# TMEM132E, Transmembrane protein 132E, Homo sapiens

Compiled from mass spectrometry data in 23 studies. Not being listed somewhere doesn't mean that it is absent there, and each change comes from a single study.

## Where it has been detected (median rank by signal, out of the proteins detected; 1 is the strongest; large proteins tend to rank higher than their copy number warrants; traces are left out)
COR-L24 cells [#3000 of 8500 (1 study)]
iPSC-derived neurons [#2800 of 6900 (3 studies, 1700 to 4100)]
induced neurons [#3500 of 8700 (2 studies, 2500 to 4500)]
hippocampal graft (Homo sapiens with Mus musculus) [#3600 of 7600 (1 study)]
Mast97 cells [#4100 of 8700 (1 study)]
prefrontal cortex [#4500 of 8500 (1 study)]
MAST109 cells [#4600 of 8700 (1 study)]
iPSC-derived neural cells [#4700 of 8300 (1 study)]
medulloblastoma [#4800 of 8200 (1 study)]
medulloblastoma tumor [#4900 of 8300 (1 study)]
iPSC-derived dopaminergic neurons [#5100 of 8800 (1 study)]
KCNR cells [#5600 of 8700 (1 study)]

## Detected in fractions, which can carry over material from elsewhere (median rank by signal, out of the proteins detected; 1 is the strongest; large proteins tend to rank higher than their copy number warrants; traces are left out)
T128 cells, cell surface [#450 of 2800 (1 study)]
neuroblastoma xenograft, plasma membrane [#920 of 4300 (1 study)]

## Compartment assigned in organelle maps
plasma membrane [iNeurons]

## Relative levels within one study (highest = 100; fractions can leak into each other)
COR-L24 cells 100, KYSE-270 cells 9

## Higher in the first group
embryoid body differentiation vs undifferentiated stem cells [embryoid bodies differentiated from human HS980 embryonic stem cells vs human HS980 embryonic stem cells]: 1.6-fold (n=3)
Ngn2-induced neurons (18 days) vs hiPSCs [human hiPSC-derived Ngn2-induced neurons vs human hiPSCs]: 43-fold (n=2)
day 1 vs day 0 of neuronal differentiation [H9 human embryonic stem cells differentiating into induced neurons by NGN2 induction]: 4.1-fold (n=2)
day 2 vs day 0 of neuronal differentiation [H9 human embryonic stem cells differentiating into induced neurons by NGN2 induction]: 11-fold (n=2)
day 4 vs day 0 of neuronal differentiation [H9 human embryonic stem cells differentiating into induced neurons by NGN2 induction]: 7.8-fold (n=2)
day 6 vs day 0 of neuronal differentiation [H9 human embryonic stem cells differentiating into induced neurons by NGN2 induction]: 14-fold (n=2); this study has 3 more such comparisons
day 15 vs day 9 of differentiation [human iPSC-derived NGN2-induced glial-free excitatory neurons (igNeurons) differentiated from iPSCs]: 1.7-fold (n=3)
day 7 of neuronal induction vs undifferentiated iPSCs [human iPSC-derived cells carrying doxycycline-inducible NGN2, cultured feeder-free]: quantified only in Day 7 neurons (n=3)
day 14 of neuronal induction vs undifferentiated iPSCs [human iPSC-derived cells carrying doxycycline-inducible NGN2, cultured feeder-free]: quantified only in Day 14 neurons (n=3)
day 3 of neuronal differentiation vs undifferentiated iPSCs [human KOLF2.1J iPSCs differentiated into neurons in culture]: quantified only in day 3 (n=5)
day 7 of neuronal differentiation vs undifferentiated iPSCs [human KOLF2.1J iPSCs differentiated into neurons in culture]: quantified only in day 7 (n=5)
day 10 of neuronal differentiation vs undifferentiated iPSCs [human KOLF2.1J iPSCs differentiated into neurons in culture]: quantified only in day 10 (n=5)
day 14 of neuronal differentiation vs undifferentiated iPSCs [human KOLF2.1J iPSCs differentiated into neurons in culture]: quantified only in day 14 (n=5); this study has 2 more such comparisons
day 5 vs day 0 of doxycycline-induced NGN3 differentiation [human NGN3-inducible iPSC-derived neurons (NGN3m line) differentiated in culture]: quantified only in Day 5 (n=3)
day 5 vs day 3 of doxycycline-induced NGN3 differentiation [human NGN3-inducible iPSC-derived neurons (NGN3m line) differentiated in culture]: quantified only in Day 5 (n=3)
day 3 vs day 0 of neuronal induction, 2D culture [human ReNcell neural stem cells differentiated into neurons]: 5.7-fold (n=2)
day 8 vs day 0 of neuronal induction, 2D culture [human ReNcell neural stem cells differentiated into neurons]: 9.7-fold (n=2)
day 18 vs day 0 of neuronal induction, 2D culture [human ReNcell neural stem cells differentiated into neurons]: 13-fold (n=2)
day 3 vs day 0 of neuronal induction, 3D culture [human ReNcell neural stem cells differentiated into neurons]: 2.3-fold (n=2); this study has 2 more such comparisons

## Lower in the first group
SDHA knockout vs control [human HEK293 cells]: 3.7-fold (n=3)
hypoxia (1% O2, 1 week) vs normoxia (21% O2) [human HEK293 wild-type cells]: quantified only in Normoxia (n=3)
H1N1 (MOI 5, 5 days) vs mock infection [human iPSC-derived (KOLF2.1J) neurons differentiated for 21 days]: 1.9-fold (n=3)
HSV-1 (MOI 0.1, 5 days) vs mock infection [human iPSC-derived (KOLF2.1J) neurons differentiated for 21 days]: 2.5-fold (n=3)
HSV-1 (MOI 1, 5 days) vs mock infection [human iPSC-derived (KOLF2.1J) neurons differentiated for 21 days]: 3.3-fold (n=3)
HSV-1 (MOI 5, 5 days) vs mock infection [human iPSC-derived (KOLF2.1J) neurons differentiated for 21 days]: 2.5-fold (n=3)

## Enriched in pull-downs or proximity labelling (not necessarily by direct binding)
biotinylated glycoproteins vs non-biotinylated background, parental cells [cell surface of human 293T cells]: 330-fold (n=4)
biotinylated glycoproteins vs non-biotinylated background, TECPR2 mutant cells [cell surface of human 293T cells]: 47-fold (n=4)